**Proteome differences between multidrug-resistant and drug-sensitive Candida auris clinical isolates**

Candida auris clinical isolates vary widely in their susceptibility to antifungal drugs. Here an isolate resistant to azoles, echinocandins and amphotericin B was compared with a drug-sensitive isolate, both grown untreated in buffered RPMI medium, using whole-cell proteomics. Azole resistance in this species is commonly driven by drug efflux pumps such as the ABC transporter Cdr1 and the major facilitator Mdr1.

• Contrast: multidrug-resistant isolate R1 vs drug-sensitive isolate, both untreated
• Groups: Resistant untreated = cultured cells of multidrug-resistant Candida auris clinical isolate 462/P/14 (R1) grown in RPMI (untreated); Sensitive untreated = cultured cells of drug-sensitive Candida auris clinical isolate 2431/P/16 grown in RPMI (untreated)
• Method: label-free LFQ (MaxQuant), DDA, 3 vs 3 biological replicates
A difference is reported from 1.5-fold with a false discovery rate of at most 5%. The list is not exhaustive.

Of 3499 proteins compared, 107 were higher and 68 lower in “Resistant untreated” than in “Sensitive untreated”.

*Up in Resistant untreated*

| Symbol | Protein id | Protein name | Factor | Consistent replicates |
| --- | --- | --- | --- | --- |
| B9J08_001899 | A0A2H1A037 | Multi drug resistance-associated protein | 10x | 3/3 |
| B9J08_000849 | A0A2H1A738 | Uncharacterized protein | 8.7x | 3/3 |
| B9J08_002762 | A0A2H0ZKQ1 | Inositol-3-phosphate synthase | 8.4x | 3/3 |
| B9J08_004448 | A0A2H0ZIZ8 | Major facilitator superfamily (MFS) profile domain-containing protein | 7.4x | 3/3 |
| B9J08_005198 | A0A2H0ZD03 | RGS domain-containing protein | 5.6x | 3/3 |
| B9J08_001155 | A0A2H1A127 | Hyphal_reg_CWP domain-containing protein | 5.6x | 3/3 |
| B9J08_000512 | A0A2H1A512 | Thioesterase domain-containing protein | 5.4x | 3/3 |
| B9J08_000059 | A0A2H1A7U9 | Peroxisome assembly protein 22 | 5.4x | 3/3 |
| B9J08_005112 | A0A2H0ZCR2 | Ribonucleoside-diphosphate reductase | 4.2x | 3/3 |
| CDR1 | A0A2H1A768 | Pleiotropic ABC efflux transporter of multiple drugs CDR1 | 3.5x | 3/3 |
| B9J08_004798 | A0A2H0ZGL3 | Ornithine carbamoyltransferase | 3.4x | 3/3 |
| B9J08_003657 | A0A2H0ZN50 | Uncharacterized protein | 3.1x | 3/3 |
| B9J08_004447 | A0A2H0ZJ03 | Mannosyltransferase | 2.8x | 3/3 |
| B9J08_002408 | A0A2H0ZVH2 | Oxidored_FMN domain-containing protein | 2.8x | 3/3 |
| B9J08_000336 | A0A2H1A7M8 | Uncharacterized protein | 2.7x | 3/3 |
| B9J08_004859 | A0A2H0ZHX3 | Peptidyl-tRNA hydrolase | 2.6x | 3/3 |
| B9J08_001591 | A0A2H0ZXV2 | Glutamate decarboxylase | 2.6x | 3/3 |
| B9J08_002249 | A0A2H0ZUY5 | MFS domain-containing protein | 2.6x | 3/3 |
| MED5 | A0A2H0ZW05 | Mediator of RNA polymerase II transcription subunit 5 | 2.6x | 3/3 |
| B9J08_004437 | A0A2H0ZIZ2 | Elongation of fatty acids protein | 2.6x | 3/3 |
| B9J08_005147 | A0A2H0ZEI5 | Uncharacterized protein | 2.5x | 3/3 |
| B9J08_003500 | A0A2H0ZTB1 | Uncharacterized protein | 2.5x | 3/3 |
| B9J08_003678 | A0A2H0ZN44 | Mitochondrial carrier protein | 2.5x | 3/3 |
| B9J08_000863 | A0A2H1A651 | 4-aminobutyrate aminotransferase | 2.4x | 3/3 |
| B9J08_001957 | A0A2H0ZX08 | Uncharacterized protein | 2.4x | 3/3 |
| B9J08_004496 | A0A2H0ZGN1 | NADP-dependent oxidoreductase domain-containing protein | 2.4x | 3/3 |
| B9J08_000668 | A0A2H1A5M6 | Thiamine pyrophosphokinase | 2.4x | 3/3 |
| B9J08_001932 | A0A2H0ZYW0 | Uncharacterized protein | 2.4x | 3/3 |
| B9J08_004606 | A0A2H0ZGV5 | DUF676 domain-containing protein | 2.4x | 3/3 |
| B9J08_004825 | A0A2H0ZGR2 | Uncharacterized protein | 2.4x | 3/3 |
| B9J08_003881 | A0A2H0ZNP6 | Amino-acid acetyltransferase, mitochondrial | 2.2x | 3/3 |
| B9J08_002878 | A0A2H0ZKY4 | Phenazine biosynthesis protein PhzF family | 2.2x | 3/3 |
| B9J08_000409 | A0A2H1A4P4 | Methylenetetrahydrofolate reductase | 2.2x | 3/3 |
| B9J08_004913 | A0A2H0ZC47 | Multi drug resistance-associated protein | 2.2x | 3/3 |
| B9J08_003400 | A0A2H0ZSU9 | Small ribosomal subunit protein mS33 | 2.1x | 3/3 |
| B9J08_001153 | A0A2H1A129 | Uncharacterized protein | 2.1x | 3/3 |
| B9J08_000717 | A0A2H1A5A8 | Uncharacterized protein | 2.1x | 3/3 |
| B9J08_003171 | A0A2H0ZLR2 | Metallo-beta-lactamase domain-containing protein | 2.1x | 3/3 |
| B9J08_003408 | A0A2H0ZMF2 | Alcohol acetyltransferase | 2.1x | 3/3 |
| B9J08_001715 | A0A2H0ZY80 | Uridine kinase | 2x | 3/3 |
| B9J08_001660 | A0A2H0ZY54 | Amine oxidase | 2x | 3/3 |
| B9J08_004245 | A0A2H0ZIF8 | 3beta-hydroxysteroid 3-dehydrogenase | 2x | 3/3 |
| EFM5 | A0A2H1A699 | Protein-lysine N-methyltransferase EFM5 | 2x | 3/3 |
| B9J08_005329 | A0A2H0ZDC4 | Enoyl reductase (ER) domain-containing protein | 1.9x | 3/3 |
| B9J08_004962 | A0A2H0ZCA6 | PLCXc domain-containing protein | 1.9x | 3/3 |
| B9J08_004812 | A0A2H0ZIA8 | Uncharacterized protein | 1.9x | 3/3 |
| B9J08_000901 | A0A2H1A785 | Uncharacterized protein | 1.9x | 3/3 |
| B9J08_003722 | A0A2H0ZU36 | Homocitrate synthase | 1.9x | 3/3 |
| B9J08_000656 | A0A2H1A5I6 | Epimerase domain-containing protein | 1.9x | 3/3 |
| B9J08_004256 | A0A2H0ZIF9 | DUF2470 domain-containing protein | 1.9x | 3/3 |
| B9J08_001125 | A0A2H1A137 | ABC transporter domain-containing protein | 1.9x | 3/3 |
| B9J08_003452 | A0A2H0ZTC9 | 4-aminobutyrate aminotransferase | 1.9x | 3/3 |
| B9J08_004583 | A0A2H0ZFY7 | 2-dehydropantolactone reductase | 1.8x | 3/3 |
| B9J08_004850 | A0A2H0ZHZ6 | AAA+ ATPase domain-containing protein | 1.8x | 3/3 |
| B9J08_003677 | A0A2H0ZN64 | 40S ribosomal protein S23 | 1.8x | 3/3 |
| B9J08_004872 | A0A2H0ZGT8 | LYC1 C-terminal domain-containing protein | 1.8x | 3/3 |
| B9J08_003167 | A0A2H0ZMP0 | Aldehyde dehydrogenase domain-containing protein | 1.8x | 3/3 |
| B9J08_002776 | A0A2H0ZLI5 | DDHD domain-containing protein | 1.7x | 3/3 |
| B9J08_000542 | A0A2H1A4W1 | protein-tyrosine-phosphatase | 1.7x | 3/3 |
| B9J08_002007 | A0A2H0ZW60 | Uncharacterized protein | 1.7x | 3/3 |
| B9J08_003654 | A0A2H0ZTR9 | Altered inheritance of mitochondria protein 36, mitochondrial | 1.7x | 3/3 |
| B9J08_003180 | A0A2H0ZLU3 | Isocitrate dehydrogenase | 1.7x | 3/3 |
| B9J08_001633 | A0A2H0ZXZ3 | Gfo/Idh/MocA-like oxidoreductase N-terminal domain-containing protein | 1.7x | 3/3 |
| B9J08_005409 | A0A2H0ZDJ7 | DNL-type domain-containing protein | 1.7x | 3/3 |
| B9J08_001799 | A0A2H0ZYI7 | Glycerol-3-phosphate dehydrogenase | 1.6x | 3/3 |
| B9J08_003449 | A0A2H0ZMM9 | Glycerol-3-phosphate dehydrogenase | 1.6x | 3/3 |
| B9J08_003625 | A0A2H0ZN16 | Acyl carrier protein | 1.6x | 3/3 |
| B9J08_001143 | A0A2H0ZZX6 | Ferrochelatase | 1.6x | 3/3 |
| B9J08_005062 | A0A2H0ZDF4 | Amidase | 1.6x | 3/3 |
| B9J08_001408 | A0A2H1A2V3 | Thioredoxin domain-containing protein | 1.6x | 3/3 |
| B9J08_004304 | A0A2H0ZIJ9 | PhoD-like phosphatase domain-containing protein | 1.6x | 3/3 |
| B9J08_003289 | A0A2H0ZMY4 | AB hydrolase-1 domain-containing protein | 1.6x | 3/3 |
| B9J08_002650 | A0A2H0ZK87 | Uncharacterized protein | 1.6x | 3/3 |
| B9J08_001142 | A0A2H1A121 | Uncharacterized protein | 1.6x | 3/3 |
| TAH18 | A0A2H0ZSN3 | NADPH-dependent diflavin oxidoreductase 1 | 1.6x | 3/3 |
| B9J08_001688 | A0A2H0ZPU8 | Uncharacterized protein | 1.6x | 3/3 |
| B9J08_003020 | A0A2H0ZLD6 | Major facilitator superfamily (MFS) profile domain-containing protein | 1.6x | 3/3 |
| B9J08_002149 | A0A2H0ZWJ1 | Peptidase A1 domain-containing protein | 1.6x | 3/3 |
| B9J08_003186 | A0A2H0ZMN3 | Acyl-CoA thioesterase II | 1.6x | 3/3 |
| B9J08_004712 | A0A2H0ZGC9 | PH domain-containing protein | 1.6x | 3/3 |
| B9J08_004728 | A0A2H0ZGD8 | Uncharacterized protein | 1.6x | 3/3 |
| B9J08_004292 | A0A2H0ZIM7 | Arginase | 1.6x | 3/3 |
| B9J08_002035 | A0A2H0ZWA3 | Uncharacterized protein | 1.6x | 3/3 |
| B9J08_000776 | A0A2H1A6R2 | AB hydrolase-1 domain-containing protein | 1.6x | 3/3 |
| B9J08_003609 | A0A2H0ZN30 | Glycine cleavage system P protein | 1.6x | 3/3 |
| B9J08_003414 | A0A2H0ZMF0 | Uncharacterized protein | 1.6x | 3/3 |
| B9J08_005148 | A0A2H0ZCV9 | Uncharacterized protein | 1.6x | 3/3 |
| B9J08_000659 | A0A2H1A3Y3 | Mitochondrial chaperone BCS1 | 1.6x | 3/3 |
| B9J08_003719 | A0A2H0ZNE2 | Mitochondrial carrier protein RIM2 | 1.6x | 3/3 |
| B9J08_002166 | A0A2H0ZWL0 | AB hydrolase-1 domain-containing protein | 1.6x | 3/3 |
| B9J08_002765 | A0A2H0ZKL0 | Uncharacterized protein | 1.5x | 3/3 |
| B9J08_000802 | A0A2H1A627 | Uncharacterized protein | 1.5x | 3/3 |
| B9J08_000181 | A0A2H1A804 | Cell morphogenesis protein PAG1 | 1.5x | 3/3 |
| B9J08_001889 | A0A2H1A024 | Mitochondrial carrier protein | 1.5x | 3/3 |
| B9J08_005362 | A0A2H0ZDG1 | S4 RNA-binding domain-containing protein | 1.5x | 3/3 |
| B9J08_001730 | A0A2H0ZY99 | Uncharacterized protein | 1.5x | 3/3 |
| B9J08_000037 | A0A2H1A6T3 | Mitochondrial presequence protease | 1.5x | 3/3 |
| B9J08_000424 | A0A2H1A396 | Holocytochrome c-type synthase | 1.5x | 3/3 |
| B9J08_000180 | A0A2H1A2N3 | MMS19 nucleotide excision repair protein | 1.5x | 3/3 |
| B9J08_001018 | A0A2H1A6M6 | Biotin carboxylase | 1.5x | 3/3 |

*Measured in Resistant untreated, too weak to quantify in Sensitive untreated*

| Gene | Accession | Protein name | Replicates detected |
| --- | --- | --- | --- |
| B9J08_002789 | A0A2H0ZSR8 | Metal ion transporter | 3/3 |
| B9J08_003981 | A0A2H0ZP18 | Multidrug resistance protein | 3/3 |
| B9J08_004476 | A0A2H0ZGL4 | Uncharacterized protein | 3/3 |
| B9J08_002646 | A0A2H0ZQV4 | MFS domain-containing protein | 3/3 |
| B9J08_005518 | A0A2H0ZGJ5 | Uncharacterized protein | 3/3 |
| B9J08_002903 | A0A2H0ZL19 | Uncharacterized protein | 3/3 |
| B9J08_002113 | A0A2H0ZPR5 | Asparaginyl-tRNA synthetase | 3/3 |

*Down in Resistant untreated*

| Gene | Protein id | Protein name | Factor | Consistent replicates |
| --- | --- | --- | --- | --- |
| B9J08_002366 | A0A2H0ZX55 | Peroxidase | 9.6x | 3/3 |
| B9J08_002954 | A0A2H0ZL64 | Uncharacterized protein | 6.4x | 3/3 |
| B9J08_002173 | A0A2H1A0E3 | Potassium/sodium efflux P-type ATPase, fungal-type | 5.3x | 3/3 |
| B9J08_003924 | A0A2H0ZNU3 | Ras-GAP domain-containing protein | 4.5x | 3/3 |
| B9J08_003202 | A0A2H0ZLU0 | Major facilitator superfamily (MFS) profile domain-containing protein | 3.5x | 3/3 |
| B9J08_000987 | A0A2H1A6J7 | Band 7 domain-containing protein | 3.4x | 3/3 |
| B9J08_005437 | A0A2H0ZF98 | SCP domain-containing protein | 3.2x | 3/3 |
| B9J08_005568 | A0A2H0ZFJ2 | Major facilitator superfamily (MFS) profile domain-containing protein | 3.2x | 3/3 |
| B9J08_001487 | A0A2H1A231 | Major facilitator superfamily (MFS) profile domain-containing protein | 3x | 3/3 |
| B9J08_001547 | A0A2H0ZXT7 | Uncharacterized protein | 2.8x | 3/3 |
| B9J08_002968 | A0A2H0ZRT9 | MARVEL domain-containing protein | 2.7x | 3/3 |
| B9J08_003706 | A0A2H0ZN92 | Reverse transcriptase domain-containing protein | 2.5x | 2/2 |
| B9J08_004688 | A0A2H0ZHC5 | Uncharacterized protein | 2.5x | 3/3 |
| B9J08_004331 | A0A2H0ZIP1 | Alcohol dehydrogenase 1 | 2.4x | 3/3 |
| B9J08_002257 | A0A2H0ZW13 | Epimerase domain-containing protein | 2.4x | 2/2 |
| B9J08_002764 | A0A2H0ZRE3 | Asparaginase | 2.4x | 3/3 |
| B9J08_005422 | A0A2H0ZDL9 | Protein-tyrosine-phosphatase | 2.3x | 3/3 |
| B9J08_002991 | A0A2H0ZLA2 | Cupin_5 domain-containing protein | 2.3x | 3/3 |
| B9J08_004839 | A0A2H0ZHU4 | Protoplast secreted protein 2 | 2.3x | 3/3 |
| B9J08_001548 | A0A2H0ZXS5 | Uncharacterized protein | 2.3x | 3/3 |
| B9J08_001853 | A0A2H0ZRQ2 | Uncharacterized protein | 2.2x | 3/3 |
| B9J08_004176 | A0A2H0ZI77 | Triacylglycerol lipase | 2.2x | 3/3 |
| B9J08_003397 | A0A2H0ZMH8 | Alpha,alpha-trehalase | 2.2x | 3/3 |
| B9J08_002965 | A0A2H0ZL87 | Amino acid permease/ SLC12A domain-containing protein | 2.2x | 3/3 |
| B9J08_002831 | A0A2H0ZRA6 | Uncharacterized protein | 2.1x | 3/3 |
| B9J08_000936 | A0A2H1A6E9 | LicD/FKTN/FKRP nucleotidyltransferase domain-containing protein | 2.1x | 3/3 |
| B9J08_005081 | A0A2H0ZCN0 | Autophagy-related protein | 2.1x | 3/3 |
| B9J08_004974 | A0A2H0ZCB5 | Uncharacterized protein | 2.1x | 3/3 |
| B9J08_002690 | A0A2H0ZSG5 | D-ser_dehydrat domain-containing protein | 2x | 3/3 |
| B9J08_000685 | A0A2H1A5M4 | Uncharacterized protein | 2x | 3/3 |
| B9J08_003875 | A0A2H0ZU99 | Uncharacterized protein | 2x | 3/3 |
| B9J08_004561 | A0A2H0ZFX0 | Glutamine synthetase | 2x | 3/3 |
| B9J08_002109 | A0A2H0ZWG0 | Endo-1,3(4)-beta-glucanase | 1.9x | 3/3 |
| B9J08_002666 | A0A2H0ZKA9 | Amino acid permease/ SLC12A domain-containing protein | 1.9x | 3/3 |
| B9J08_000049 | A0A2H1A7U2 | Cell wall synthesis protein KRE9 | 1.9x | 3/3 |
| B9J08_005245 | A0A2H0ZFX3 | 1,3-beta-glucanosyltransferase | 1.9x | 3/3 |
| B9J08_002254 | A0A2H0ZUV4 | Transcriptional regulator | 1.9x | 3/3 |
| B9J08_002250 | A0A2H0ZUY6 | Major facilitator superfamily (MFS) profile domain-containing protein | 1.8x | 3/3 |
| B9J08_002243 | A0A2H0ZY26 | Uncharacterized protein | 1.8x | 3/3 |
| B9J08_003038 | A0A2H0ZLE5 | AMPK1_CBM domain-containing protein | 1.8x | 3/3 |
| B9J08_005430 | A0A2H0ZDM1 | ABC transporter domain-containing protein | 1.8x | 3/3 |
| B9J08_003306 | A0A2H0ZM53 | Glyceraldehyde-3-phosphate dehydrogenase | 1.8x | 3/3 |
| B9J08_000449 | A0A2H1A7Z2 | Amino acid permease/ SLC12A domain-containing protein | 1.8x | 3/3 |
| B9J08_004984 | A0A2H0ZCD2 | Uncharacterized protein | 1.7x | 3/3 |
| B9J08_002669 | A0A2H0ZKB0 | Phosphoenolpyruvate carboxykinase (ATP) | 1.7x | 3/3 |
| B9J08_004596 | A0A2H0ZGU5 | Crossover junction endonuclease MUS81 | 1.7x | 3/3 |
| B9J08_004540 | A0A2H0ZFS7 | ATP pyrophosphate-lyase | 1.7x | 3/3 |
| B9J08_000080 | A0A2H1A3L0 | Amino acid transporter transmembrane domain-containing protein | 1.7x | 3/3 |
| B9J08_002775 | A0A2H0ZR53 | Uncharacterized protein | 1.7x | 3/3 |
| B9J08_005387 | A0A2H0ZF57 | Eukaryotic translation initiation factor 5A | 1.7x | 3/3 |
| B9J08_005001 | A0A2H0ZFJ3 | Altered inheritance rate of mitochondria protein 29 | 1.6x | 3/3 |
| B9J08_001224 | A0A2H1A1B3 | Flavodoxin-like domain-containing protein | 1.6x | 3/3 |
| B9J08_003390 | A0A2H0ZMD4 | Cyclin | 1.6x | 3/3 |
| B9J08_003846 | A0A2H0ZUF8 | Leucine carboxyl methyltransferase 1 | 1.6x | 3/3 |
| B9J08_001381 | A0A2H0ZZB5 | Superoxide dismutase | 1.6x | 3/3 |
| B9J08_003276 | A0A2H0ZSM6 | Alpha-1,4 glucan phosphorylase | 1.6x | 3/3 |
| B9J08_004760 | A0A2H0ZH87 | Inner kinetochore subunit AME1 domain-containing protein | 1.6x | 3/3 |
| B9J08_003987 | A0A2H0ZUG8 | Programmed cell death protein 5 | 1.6x | 3/3 |
| B9J08_001810 | A0A2H0ZYK6 | Stress response protein NST1 | 1.6x | 3/3 |
| B9J08_002014 | A0A2H0ZW54 | Trafficking protein particle complex subunit | 1.6x | 3/3 |
| B9J08_000302 | A0A2H1A7K2 | Signal recognition particle subunit SRP14 | 1.6x | 3/3 |
| B9J08_003926 | A0A2H0ZPZ4 | ATP synthase subunit K, mitochondrial | 1.6x | 3/3 |
| B9J08_001869 | A0A2H0ZQL9 | ADF-H domain-containing protein | 1.6x | 3/3 |
| B9J08_005029 | A0A2H0ZCH1 | Early meiotic induction protein 1 | 1.5x | 3/3 |
| B9J08_002231 | A0A2H0ZWR9 | Pyruvate decarboxylase | 1.5x | 3/3 |
| EFM4 | A0A2H0ZS98 | Protein-lysine N-methyltransferase EFM4 | 1.5x | 3/3 |
| B9J08_004541 | A0A2H0ZHS1 | Uncharacterized protein | 1.5x | 3/3 |
| B9J08_005368 | A0A2H0ZDF7 | Chaperone DnaJ | 1.5x | 3/3 |

Several drug transporters are higher in the resistant isolate: the efflux pump Cdr1, a multidrug resistance-associated ABC protein and some MFS-family carriers, with another multidrug resistance protein not detected in the sensitive isolate; three other MFS carriers are lower, however. Inositol-3-phosphate synthase, which supplies inositol for phospholipid and sphingolipid synthesis, is also markedly higher. The two isolates are separate clinical strains, so many differences may stem from genetic background rather than from resistance itself.